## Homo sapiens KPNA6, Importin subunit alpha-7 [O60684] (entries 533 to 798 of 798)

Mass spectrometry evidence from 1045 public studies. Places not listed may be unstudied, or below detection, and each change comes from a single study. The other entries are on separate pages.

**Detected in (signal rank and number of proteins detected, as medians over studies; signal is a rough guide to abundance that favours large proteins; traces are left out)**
- HMEC-1 cells — rank 1800 of 3300 (1 study)
- HFFF-TERT fibroblasts (Homo sapiens with human cytomegalovirus) — rank 2400 of 5800 (1 study)
- MCF7 and T47D cells — rank 2800 of 7400 (1 study)
- temporal lobe — rank 2000 of 3800 (1 study)
- left ventricle myocardium — rank 1700 of 2800 (1 study)
- breast tumor — rank 2200 of 4700 (4 studies, 1000 to 2600)
- right atrium — rank 2300 of 5200 (2 studies, 2000 to 2700)
- SU.86.86 cells — rank 2900 of 7900 (1 study)
- interventricular septum — rank 2400 of 5400 (1 study)
- P12-ICHIKAWA cells — rank 1900 of 3300 (1 study)
- peripheral blood leukocytes — rank 2100 of 4100 (1 study)
- ME-1 cells — rank 2500 of 5800 (1 study)
- BT-474 cells — rank 2500 of 5800 (4 studies, 920 to 2700)
- Mono-Mac-6 cells — rank 2500 of 6000 (1 study)
- RS4;11 cells — rank 2500 of 5800 (1 study)
- right ventricle myocardium — rank 1700 of 2600 (1 study)
- H1944 cells — rank 1700 of 2700 (1 study)
- jejunal mucosa — rank 2600 of 6400 (1 study)
- frontal lobe — rank 1800 of 3000 (1 study)
- OCI cells — rank 1800 of 2900 (1 study)
- RD cells (Homo sapiens with Enterovirus A71) — rank 1700 of 2600 (1 study)
- rectal cancer — rank 2100 of 4000 (1 study)
- 143B cells — rank 2200 of 4500 (1 study)
- iPSC-derived neuronal cells — rank 2900 of 7600 (1 study)
- SKM-1 cells — rank 2600 of 6000 (1 study)
- aortic valve — rank 2100 of 3800 (1 study)
- kidney organoids — rank 2000 of 3500 (1 study)
- CCRF-CEM cells — rank 2000 of 3600 (1 study)
- placenta barrier model — rank 2800 of 7000 (1 study)
- telencephalic organoids — rank 2600 of 5900 (1 study)
- iPSC-derived podocytes — rank 2000 of 3400 (1 study)
- MDA-MB-231-LM2 cells — rank 2500 of 5600 (1 study)
- mature monocyte-derived dendritic cells — rank 2100 of 3800 (1 study)
- Kasumi-1 cells — rank 2300 of 4500 (3 studies, 1400 to 2400)
- substantia nigra — rank 2400 of 5000 (2 studies, 2100 to 2700)
- iPSC-derived midbrain dopaminergic neurons — rank 2800 of 6800 (2 studies, 2600 to 3000)
- VCaP cells — rank 2700 of 6300 (2 studies, 1200 to 4300)
- cerebral cortex — rank 2700 of 6200 (2 studies, 1700 to 3800)
- medulloblastoma — rank 3000 of 7700 (2 studies, 2400 to 3700)
- internal thoracic artery endothelial cells — rank 1900 of 3000 (1 study)
- oral squamous cell carcinoma — rank 2300 of 4600 (1 study)
- Caco-2 cells (Homo sapiens with Severe acute respiratory syndrome coronavirus 2) — rank 2500 of 5200 (3 studies, 1000 to 2700)
- THP-1 cells (Homo sapiens with Mycobacterium marinum) — rank 1900 of 3100 (1 study)
- brain — rank 2400 of 4700 (3 studies, 2000 to 2500)
- tear fluid — rank 2000 of 3200 (2 studies, 1700 to 2200)
- spleen — rank 2000 of 3200 (1 study)
- mobilized peripheral blood CD34+ cells — rank 3200 of 8300 (1 study)
- monocytes — rank 1900 of 3000 (1 study)
- monocyte-derived mature dendritic cells — rank 2200 of 3900 (1 study)
- KMS-34 cells — rank 2400 of 4700 (1 study)
- kidney — rank 2500 of 5200 (2 studies, 2200 to 2800)
- left atrium — rank 2600 of 5300 (1 study)
- diffuse intrinsic pontine glioma cells — rank 1800 of 2600 (1 study)
- LS180 cells — rank 3700 of 11000 (1 study)
- hepatocytes — rank 2300 of 4300 (6 studies, 1300 to 2700)
- MM6 cells — rank 2800 of 5900 (1 study)
- primary hepatocytes — rank 2600 of 5400 (2 studies, 2200 to 3100)
- Caco-2 cells — rank 2800 of 6000 (4 studies, 2400 to 4500)
- SeAx cells — rank 2100 of 3500 (1 study)
- pancreatic stroma — rank 2600 of 5300 (1 study)
- MOLT-16 cells — rank 2100 of 3400 (1 study)
- OCI-AML2 cells — rank 2600 of 5200 (2 studies, 2500 to 2700)
- pancreatic islets — rank 2800 of 5800 (2 studies, 2600 to 3000)
- endometrium — rank 2300 of 4000 (1 study)
- GP2d cells — rank 2900 of 6200 (1 study)
- monocyte-derived mature dendritic cells (Homo sapiens with Human alphaherpesvirus 2) — rank 2300 of 3900 (1 study)
- PEER cells — rank 2100 of 3400 (1 study)
- jejunal enterocytes — rank 2900 of 6200 (1 study)
- lung — rank 2800 of 5800 (5 studies, 1300 to 3100)
- cartilage chondrocytes — rank 2000 of 3100 (1 study)
- SIG-M5 cells — rank 2800 of 5800 (1 study)
- ML-2 cells — rank 2800 of 5800 (1 study)
- heart — rank 2400 of 4300 (2 studies, 2300 to 2600)
- KARPAS-45 cells — rank 2200 of 3400 (1 study)
- bronchoalveolar lavage fluid — rank 2500 of 4600 (1 study)
- liver — rank 2600 of 4800 (14 studies, middle half 2300 to 2800)
- cortical organoids — rank 2600 of 4900 (4 studies, 1700 to 3800)
- TT cells — rank 3400 of 8100 (1 study)
- mature monocyte-derived dendritic cells (Homo sapiens with human herpesvirus 2) — rank 2300 of 3800 (1 study)
- honeycomb cyst airway — rank 2200 of 3500 (1 study)
- middle temporal gyrus — rank 2200 of 3200 (1 study)
- sensorimotor cortex — rank 2100 of 3200 (1 study)
- retina — rank 2400 of 4100 (2 studies, 1400 to 3400)
- HSB-2 cells — rank 2200 of 3300 (1 study)
- iPSC-derived retinal pigment epithelium — rank 3300 of 7600 (1 study)
- SK-N-SH cells (Homo sapiens with Severe acute respiratory syndrome coronavirus 2) — rank 2600 of 4600 (1 study)
- OV231 cells — rank 3200 of 7200 (1 study)
- colon goblet cells — rank 3200 of 6800 (1 study)
- LGG275 astrocytoma cells — rank 2800 of 5300 (1 study)
- intestinal organoid monolayers (Homo sapiens with microbial community) — rank 3100 of 6300 (1 study)
- NCI-H838 cells — rank 2200 of 3100 (1 study)
- colon — rank 2600 of 4400 (4 studies, 1500 to 2700)
- nasal epithelium ALI culture (Homo sapiens with Severe acute respiratory syndrome coronavirus 2) — rank 2600 of 4300 (1 study)
- iPSC-derived myoblasts — rank 2900 of 5700 (1 study)
- ALL-SIL cells — rank 2200 of 3300 (1 study)
- peripheral blood mononuclear cells — rank 3000 of 5900 (3 studies, 1900 to 3500)
- NCI-H1568 cells — rank 3300 of 7200 (1 study)
- nasal epithelium ALI culture — rank 2600 of 4300 (1 study)
- synovial membrane — rank 3300 of 7000 (1 study)
- choroid plexus organoids — rank 3200 of 6300 (1 study)
- intermediate monocytes — rank 2600 of 4100 (1 study)
- medulloblastoma tumor — rank 3700 of 8300 (1 study)
- LNCaP AI cells — rank 3400 of 6700 (1 study)
- mature monocyte-derived dendritic cells (Homo sapiens with human herpesvirus 1) — rank 2500 of 3800 (1 study)
- LOUCY cells — rank 2500 of 3600 (1 study)
- KCNR cells — rank 3900 of 8700 (1 study)
- urinary bladder — rank 2800 of 4600 (1 study)
- Mast97 cells — rank 3900 of 8700 (1 study)
- Huh7 cells (Homo sapiens with SARS coronavirus) — rank 3400 of 6500 (1 study)
- Hep3B2.1-7 cells — rank 3500 of 6600 (1 study)
- MAST109 cells — rank 4000 of 8700 (1 study)
- HK-2 cells (Homo sapiens with Severe acute respiratory syndrome coronavirus 2) — rank 2800 of 4300 (1 study)
- PEO1 cells — rank 3400 of 6300 (1 study)
- TIG-3 cells — rank 3600 of 6700 (1 study)
- metastatic pancreatic ductal adenocarcinoma tumor — rank 3700 of 7000 (1 study)
- SET-2 cells — rank 3400 of 5900 (1 study)
- fibroblasts (Homo sapiens with human cytomegalovirus) — rank 3600 of 6600 (1 study)
- transplanted colon organoids — rank 3100 of 4700 (1 study)
- colorectal cancer organoids — rank 3600 of 6200 (3 studies, 1000 to 4300)
- vertebra — rank 3400 of 5700 (1 study)
- AC16 cells (Homo sapiens with Severe acute respiratory syndrome coronavirus 2) — rank 3000 of 4400 (1 study)
- kidney tubulointerstitium — rank 3800 of 6800 (1 study)
- skull — rank 3300 of 5100 (1 study)
- mesangial cells — rank 3900 of 6800 (1 study)
- vertebra bone marrow — rank 3500 of 5400 (1 study)
- HFFF2 cells (Homo sapiens with Human betaherpesvirus 5) — rank 3900 of 6800 (1 study)
- VL-17A cells — rank 3800 of 6100 (1 study)
- kidney tubules — rank 3400 of 5000 (1 study)
- pelvis bone marrow — rank 3700 of 5500 (1 study)
- A549-ACE2 cells (Homo sapiens with Severe acute respiratory syndrome-related coronavirus) — rank 3800 of 5700 (1 study)
- pelvis — rank 3800 of 5400 (1 study)
- skin tumor — rank 4200 of 6500 (1 study)
- K029A cells — rank 4400 of 6600 (1 study)

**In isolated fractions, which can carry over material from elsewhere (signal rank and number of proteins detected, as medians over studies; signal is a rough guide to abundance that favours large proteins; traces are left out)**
- 16HBE14o- cells, microvesicles — rank 410 of 3800 (1 study)
- HEK293T cells, gel filtration complex fractions — rank 330 of 1500 (1 study)
- T128 cells, cell surface — rank 480 of 2800 (1 study)
- HEK293 cells, cytosol — rank 590 of 3500 (1 study)
- engineered vascular tissue, ECM-enriched extract (guanidine) — rank 890 of 7800 (1 study)
- IMR-90 cells, insoluble fraction — rank 970 of 7300 (1 study)
- 16HBE14o- cells, microvesicles (Homo sapiens with Mycobacteroides abscessus) — rank 780 of 4500 (1 study)
- naive pluripotent stem cells, chromatin — rank 880 of 5600 (1 study)
- MM.1S cells, cell surface — rank 640 of 2900 (1 study)
- HEK293T cells, FUS droplets — rank 620 of 2400 (1 study)
- MDA-MB-231 cells, nucleus — rank 860 of 4600 (1 study)
- HCT116 cells, cytoplasm — rank 670 of 2700 (1 study)
- HEK293F cells, nucleus — rank 950 of 5100 (1 study)
- HEK293F cells, cytoplasm — rank 1100 of 5700 (1 study)
- fibroblasts, cytosol — rank 1100 of 6100 (1 study)
- NCCIT cells, membranes — rank 840 of 3400 (1 study)
- engineered vascular tissue, soluble extract — rank 1300 of 8100 (1 study)
- fibroblasts, cytosol (Homo sapiens with Murine respirovirus) — rank 1100 of 5900 (1 study)
- HCT116 cells, nucleus — rank 880 of 3500 (2 studies, 680 to 1100)
- rhabdomyosarcoma cells, membranes — rank 1000 of 4500 (1 study)
- AMO-1 cells, cell surface — rank 890 of 3400 (1 study)
- cerebral cortex, microvessels — rank 1300 of 6100 (1 study)
- iPSC-derived cardiac fibroblast matrix, decellularized extracellular matrix — rank 1300 of 5700 (1 study)
- foreskin fibroblasts, nucleus — rank 1200 of 4500 (1 study)
- foreskin fibroblasts, cytoplasm — rank 1400 of 5900 (1 study)
- SK-N-BE(2)-C cells, plasma membrane — rank 1400 of 4900 (1 study)
- LAPC-4 cells, extracellular vesicles — rank 1500 of 5600 (1 study)
- IMR-5 cells, plasma membrane — rank 1300 of 4500 (1 study)
- HEK293T cells, microsomes — rank 1700 of 6400 (1 study)
- IMR-90 cells, soluble fraction — rank 1700 of 7100 (1 study)
- glioblastoma cells, mitochondria-associated membranes — rank 2200 of 7500 (1 study)

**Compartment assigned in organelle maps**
- cytosol — U2OS cells, NCI-H2009 cells, HEK293 cells, SGBS adipocytes, CFBE41o- cells, A549 cells
- cytosol, including cytoskeleton — HCC827 cells, NCI-H322 cells

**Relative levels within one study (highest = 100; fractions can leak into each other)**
- THP-1 cells 100, HL-60 cells 96, KG-1a cells 95, UT-7 cells 93, down to SET-2 cells 34
- COR-L24 cells 100, KYSE-270 cells 41, SU.86.86 cells 41, TT cells 31
- CAL-33 cells 100, HEK293T cells 89, SK-N-AS cells 78, Jurkat cells 41
- adipocytes 100, white adipose tissue 52, stromal vascular fraction 38
- SNU-387 cells 100, HLE cells 100, HLF cells 92, HuH-6 cells 81, down to Hep3B cells 48
- LPS141 cells 100, BLM cells 99, MCF7 cells 92, A431 cells 90, down to Jurkat cells 35
- MIA PaCa-2 cells 100, HPAC cells 81, SW1990 cells 59, PANC-1 cells 49, down to AsPC-1 cells 26
- SNU-387 cells 100, HLE cells 99, HLF cells 92, Huh-6 cells 81, down to Hep3B cells 48
- GIN31 cells 100, GIN8 cells 81, GIN28 cells 63, astrocytes 41
- PANC-1 and stellate cell co-culture 100, PANC-1 cells 99
- MOLM-16 cells 100, K562 cells 80, NOMO-1 cells 45
- BT-549 cells 100, MDA-MB-231 cells 84, MCF10A cells 43
- fractions of HEK293T cells: whole 100, microsomes 84, SEC61b-positive ER membrane vesicles 50
- fractions of MDA-MB-231 cells: blebbisomes 100, motile vesicles 87, small extracellular vesicles 86, large extracellular vesicles 48

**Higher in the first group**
- EBV infection (2 days) vs uninfected — primary B cells isolated from human peripheral blood and cultured — 1.3x (n=3)
- EBV infection (4 days) vs uninfected — primary B cells isolated from human peripheral blood and cultured — 1.6x (n=3)
- EBV infection (7 days) vs uninfected — primary B cells isolated from human peripheral blood and cultured — 1.4x (n=3)
- EBV infection (14 days) vs uninfected — primary B cells isolated from human peripheral blood and cultured — 1.3x (n=3)
- BT-549 triple-negative breast cancer cells vs non-tumorigenic MCF-10A cells — human BT-549 breast cancer cells vs human MCF-10A breast epithelial cells — 2.4x (n=9)
- 48 h after BCR stimulation vs before stimulation — primary chronic lymphocytic leukemia B cells from peripheral blood of patients, cultured ex vivo — 1.8x (n=6)
- 96 h after BCR stimulation vs before stimulation — primary chronic lymphocytic leukemia B cells from peripheral blood of patients, cultured ex vivo — 2x (n=6)
- FBL knockdown vs scrambled control, 96 h — cultured human cells — 1.3x (n=3)
- MG132 vs DMSO in cysteine-free medium — human HEK293T cells — 1.5x (n=4)
- MLN4924 vs DMSO in cysteine-free medium — human HEK293T cells — 1.5x (n=4)
- FAM134A/B/C triple knockout vs wild type — day-12 induced neurons derived from human H9 embryonic stem cells — 1.3x (n=3)
- FAM134A/B/C, TEX264 and CCPG1 quintuple knockout vs wild type — day-12 induced neurons derived from human H9 embryonic stem cells — 1.9x (n=3)
- CCPG1 loss added to FAM134A/B/C and TEX264 quadruple knockout (quintuple vs quadruple knockout) — day-12 induced neurons derived from human H9 embryonic stem cells — 1.6x (n=3)
- day 15 vs day 9 of differentiation — human iPSC-derived NGN2-induced glial-free excitatory neurons (igNeurons) differentiated from iPSCs — 1.6x (n=3)
- iPSC 201B7 vs parental dermal fibroblasts — human induced pluripotent stem cells 201B7 vs human dermal fibroblasts HDF1388 in culture — 1.9x (n=3)
- chronic BRAF-inhibitor resistant vs parental, both DMSO-treated — human K029A melanoma cells — 1.5x (n=3)
- ATP6V1E1 knockdown vs non-targeting control — lysosomes isolated by Lyso-IP from human K562 CRISPRi cells (total lysosomal extract) — 1.4x (n=3)
- differentiation day 4 (96 h) vs proliferating myoblasts (day -1) — immortalized human KM155C25 skeletal muscle satellite cells — 1.3x (n=3)
- MDA-MB-231 triple-negative breast cancer cells vs non-tumorigenic MCF-10A cells — human MDA-MB-231 breast cancer cells vs human MCF-10A breast epithelial cells — 2x (n=9)
- palbociclib alone (enlarged) vs palbociclib plus Torin1 for 6 days — human RPE1 cells arrested in G1 with palbociclib — 1.3x (n=3)
- IFN-γ (24 h) vs untreated control at 24 h — human U-2 OS osteosarcoma cells — 2x (n=3)

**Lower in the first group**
- adipogenic differentiation (14 days) vs undifferentiated — human bone marrow-derived mesenchymal stromal cells expanded in culture — 2.7x (n=5)
- cortical organoids (IDMA medium) vs undifferentiated iPSCs — 10-week cortical organoids differentiated from human induced pluripotent stem cells vs human induced pluripotent stem cells (UCLiOO017-A-1 line) — 3.4x (n=3)
- cortical organoids (BrainPhys medium) vs undifferentiated iPSCs — 10-week cortical organoids differentiated from human induced pluripotent stem cells vs human induced pluripotent stem cells (UCLiOO017-A-1 line) — 1.9x (n=3)
- conversion into adipocyte-like cells vs non-converted fibroblasts — normal human dermal fibroblasts cultured in vitro — 1.6x (n=6)
- NDUFB10 knockout vs wild type — human HEK293T cells — 1.5x (n=3)
- venetoclax-azacitidine resistant subline vs parental — human HL-60 acute myeloid leukemia cells — 1.6x (n=4)
- miR-940 overexpression vs control pre-miR transfection — human HT-1080 fibrosarcoma cells — 1.6x (n=4)
- day 7 vs day 0 of differentiation — human imBMEP-A immortalized bone marrow erythroid progenitor cells — 1.6x (n=8)
- Ngn2-induced neurons (18 days) vs hiPSCs — human hiPSC-derived Ngn2-induced neurons vs human hiPSCs — 1.7x (n=2)
- day 4 vs day 0 of neuronal differentiation — H9 human embryonic stem cells differentiating into induced neurons by NGN2 induction — 1.3x (n=2)
- day 6 vs day 0 of neuronal differentiation — H9 human embryonic stem cells differentiating into induced neurons by NGN2 induction — 1.4x (n=2)
- day 8 vs day 0 of neuronal differentiation — H9 human embryonic stem cells differentiating into induced neurons by NGN2 induction — 1.4x (n=2)
- day 10 vs day 0 of neuronal differentiation — H9 human embryonic stem cells differentiating into induced neurons by NGN2 induction — 1.4x (n=2)
- day 12 vs day 0 of neuronal differentiation — H9 human embryonic stem cells differentiating into induced neurons by NGN2 induction — 1.3x (n=2)
- day 7 of differentiation vs day 0 iPSCs — human Ff-I01 iPSCs differentiated into hepatocyte-like cells in 2D culture — 1.5x (n=3)
- day 9 of differentiation vs day 0 iPSCs — human Ff-I01 iPSCs differentiated into hepatocyte-like cells in 2D culture — 1.5x (n=3)
- day 11 of differentiation vs day 0 iPSCs — human Ff-I01 iPSCs differentiated into hepatocyte-like cells in 2D culture — 1.7x (n=3)
- day 13 of differentiation vs day 0 iPSCs — human Ff-I01 iPSCs differentiated into hepatocyte-like cells in 2D culture — 1.8x (n=3); this study has 2 more such comparisons
- apical-out suspension culture vs Matrigel culture, both in differentiation medium for 6 days — human jejunal enteroids derived from adult stem cells — 1.7x (n=4)
- lymphocyte-rich hepatocellular carcinoma vs adjacent normal tissue — formalin-fixed paraffin-embedded liver tissue from patients with hepatocellular carcinoma — 1.6x (n=13)
- LNCaP prostate cancer cells vs benign RWPE-1 cells, both in MEM — human LNCaP prostate cancer cells vs human RWPE-1 benign prostate epithelial cells — 1.5x (n=3)
- day 10 vs day 1 of differentiation, with IGF1 — primary human myotubes differentiated in culture from skeletal muscle myoblasts in serum-free medium — 1.5x (n=4)

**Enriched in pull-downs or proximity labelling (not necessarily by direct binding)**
- ARNTL pull-down vs IgG, enzalutamide-resistant 42D cells — RIME pull-downs from human 42D enzalutamide-resistant prostate cancer cells — 3.2x (n=4)
- INTS10 pull-down vs GFP control — tandem affinity purifications from human HEK Flp-In cells — 31x (n=4)
- anti-CCT3 IP vs mock IgG IP, nuclear fraction — pull-downs from the nuclear fraction of DSP-crosslinked human HEK293-F cells — quantified only in nucleus CCT3 (n=4)
- H1.2 pull-down vs empty beads — Strep-Tactin pull-downs from human HEK293T cell lysate — 150x (n=3)
- H1.2 pull-down vs beads only — Strep-tag pull-downs from human HEK293T cell lysate with recombinant H1.2 bait vs Strep-tag pull-downs from human HEK293T cell lysate with no bait protein — 54x (n=3)
- FLAG-Nup50 (aa 1-120) pull-down vs empty vector — anti-FLAG pull-downs from human HEK293T cells — quantified only in FLAG-Nup50 1-120 (n=3)
- ZBTB7A-GFP pull-down vs GFP alone — anti-GFP chromatin pull-downs from human HEK293T cells with doxycycline-induced GFP-tagged protein — quantified only in ZBTB7A-GFP (n=2)
- LCA5 pull-down vs RAF1 control pull-down, in TTC30B knockout cells — Strep/FLAG-tag pull-downs from human HEK293T cells — 2.5x (n=4)
- GFP-PP1-NIPP1 pull-down vs GFP alone — anti-GFP pull-downs from human HEK293T cells — quantified only in GFP-PP1-NIPP1 (n=3)
- split TurboID tau repeat domain proximity labeling vs mock transfection — streptavidin pull-downs of biotinylated proteins from human HEK293T cells — quantified only in split TurboID TauRD (n=6)
- ARNTL pull-down vs IgG, cells in FBS — RIME pull-downs from human LNCaP prostate cancer cells — 3x (n=4)
- surface-biotinylated capture vs control capture, hypoxia — streptavidin pull-downs from patient-derived glioblastoma culture U3017MG — quantified only in Surface hypoxia (n=3)
- endocytosed biotinylated capture vs control capture, hypoxia — streptavidin pull-downs from patient-derived glioblastoma culture U3017MG — quantified only in Endocytosed hypoxia (n=3)
- NS5 BioID vs negative control — BioID proximity-labelled proteins from human T-REx HEK293 cells — 8.2x (n=4)
- YFP-PML pull-down vs wild-type control pull-down, both untreated — anti-GFP nanobody pull-downs from nuclear extracts of human U2OS cells — 2x (n=4)
- YFP-PML pull-down vs wild-type control pull-down, both treated with 1 uM arsenic for 2 h — anti-GFP nanobody pull-downs from nuclear extracts of human U2OS cells — 2.7x (n=4)
- MCL1 pull-down vs control IgG, in HUWE1 siRNA cells — immunoprecipitates from human U2OS cells — quantified only in MCL1 IP, HUWE1 knockdown (n=3)

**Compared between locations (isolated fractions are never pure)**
- primary adipocytes vs stromal vascular fraction — Homo sapiens — 2.5x higher (n=7)
- isolated cerebral vessels vs bulk cortical tissue — cortical brain tissue of healthy adult humans — 3.7x higher (n=4)
- supermeres vs extracellular vesicle pellet, 3D culture — conditioned medium of human DiFi colorectal cancer cells — quantified only in EV pellet 3D (n=3)
- HLE cells vs PH5CH hepatocytes — Homo sapiens — 1.9x higher (n=3)
- HUVECs vs iPSCs — Homo sapiens — 1.7x lower (n=3)
- KURAMOCHI vs NIHOVCAR3 cells — Homo sapiens — 1.6x higher (n=6)
- KURAMOCHI vs CAOV3 cells — Homo sapiens — 1.8x higher (n=6)
- nucleus vs cytosol — human neural stem cells — 1.6x lower (n=4)
- PC3 vs 22RV1 cells, both vehicle controls in full medium — Homo sapiens — 2.5x higher (n=2)
- RKO cells vs iPSCs — Homo sapiens — 1.5x higher (n=3)

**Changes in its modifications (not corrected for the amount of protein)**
- K134 acetylation (O60684): HDAC3 knockout with catalytically inactive HDAC3 vs wild type — human HAP1 cells — 1.3x lower (n=3)
- S459 phosphorylation (O60684): vvDD-IL2 vaccinia virus infection vs mock — human PANC-1 pancreatic carcinoma cells — 4.8x higher (n=4)
- S6 phosphorylation (O60684): 10% serum (10 min) vs untreated — human cardiac myocytes (HCM) in culture — 2.5x lower (n=4)
- S6 phosphorylation (O60684): Salmonella infection (30 min) vs uninfected — human HCT116 cells — 1.8x lower (n=3)
- S6 phosphorylation (O60684): 10% serum (10 min) vs untreated — human HepG2 cells — 1.8x lower (n=4)
- S6 phosphorylation (O60684): cardiac progenitor cell EVs (30 min) vs PBS — human HMEC-1 microvascular endothelial cells — 1.7x lower (n=3)
- S6 phosphorylation (O60684): 10% serum (10 min) vs untreated — human ML-1 cells — 1.7x lower (n=4)
- S6 phosphorylation (O60684): cisplatin for 24 h vs untreated, V5-CT45 cells — human OVCAR5 ovarian cancer cells — 2.1x lower (n=4)
- S6 phosphorylation (O60684): DYRK1A(WT)-SFB overexpression vs parental — human RPE-1 retinal pigment epithelial cells — 1.6x lower (n=4)
- S6 phosphorylation (O60684): kinase-dead DYRK1A(K188R)-SFB vs wild-type DYRK1A-SFB overexpression — human RPE-1 retinal pigment epithelial cells — 1.7x higher (n=4)
- S6 phosphorylation (O60684): differentiated adipocytes (solvent) vs preadipocytes — differentiated human SGBS adipocytes at day 12 vs human SGBS preadipocytes — 1.6x higher (n=4)
- S6 phosphorylation (O60684): 8 days vs 0 min of differentiation — human pluripotent stem cells differentiating into cerebral organoids — 1.6x lower (n=4)
- S6 phosphorylation (O60684): LB-100 (4 µM, 12 h) vs untreated — human SW-480 colorectal adenocarcinoma cells — 1.6x higher (n=4)
- T3 phosphorylation (O60684): DYRK1A(WT)-SFB overexpression vs parental — human RPE-1 retinal pigment epithelial cells — 1.4x lower (n=4)
- T3 phosphorylation (O60684): kinase-dead DYRK1A(K188R)-SFB vs wild-type DYRK1A-SFB overexpression — human RPE-1 retinal pigment epithelial cells — 1.5x higher (n=4)
- T3 phosphorylation (O60684): 8 days vs 0 min of differentiation — human pluripotent stem cells differentiating into cerebral organoids — 1.5x lower (n=4)